Escherichia coli xthA, Exodeoxyribonuclease III [P09030]

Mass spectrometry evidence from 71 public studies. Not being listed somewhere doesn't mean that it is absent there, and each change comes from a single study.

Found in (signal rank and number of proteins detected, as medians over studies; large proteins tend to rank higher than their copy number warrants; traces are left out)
• cultured cells (Escherichia coli with Escherichia virus T7): no. 390 of 2700 (1 study)
• cultured cells (Escherichia coli with Piromyces finnis): no. 570 of 1600 (1 study)
• cultured cells: no. 610 of 1700 (60 studies, middle half 460 to 750)
• cultured cells (Escherichia coli with Escherichia phage hildybeyeler): no. 750 of 2400 (1 study)
• biofilm: no. 760 of 2100 (2 studies, 660 to 850)
• adhered cells: no. 600 of 1000 (1 study)
• cultured cells (Escherichia coli with Eggerthella lenta): no. 690 of 1300 (1 study)

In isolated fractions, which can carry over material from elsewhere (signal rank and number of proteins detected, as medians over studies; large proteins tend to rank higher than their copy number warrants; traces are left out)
• culture medium (Escherichia phage lambda with Escherichia coli): no. 350 of 1500 (1 study)
• cultured cells, insoluble fraction: no. 400 of 1600 (2 studies, 220 to 590)
• cultured cells, soluble fraction: no. 550 of 2100 (1 study)

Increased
• Escherichia coli W3110 Δrha cells carrying a rhamnose-inducible expression vector, grown in LB; periplasmic hGH production (Hbp signal peptide) vs empty vector: 2.3x (n=3)
• human SNU-C5 colorectal cancer cells; EPEC-0 infection (2 h) vs uninfected: 6.2x (n=2)
• human SNU-C5 colorectal cancer cells; EPEC-1 infection (2 h) vs uninfected: 34x (n=2)
• human SNU-C5 colorectal cancer cells; EPEC-2 infection (2 h) vs uninfected: 27x (n=2)
• human SNU-C5 colorectal cancer cells; EPEC-1 TirAA infection (2 h) vs uninfected: 40x (n=2)

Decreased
• Escherichia coli K-12 cells growing in LB; 90 min outgrowth vs stationary phase (0 min): 4.8x (n=2)
• Escherichia coli K-12 MG1655 cultures; 5x rnpA49 amplification vs rnpA49 parent, both at 30 C: 1.3x (n=2)
• engineered formatotrophic Escherichia coli K4 strains carrying the mevalonate pathway plasmid; evolved K4Me2 vs K4e parental strain, during mevalonate production: 1.6x (n=4)

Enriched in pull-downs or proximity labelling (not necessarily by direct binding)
• anti-FLAG pull-downs from Escherichia coli K12 lysate with TEV elution; RpoB-SPA pull-down vs untagged K12 mock pull-down: quantified only in RpoB bait (n=3, technical repeats)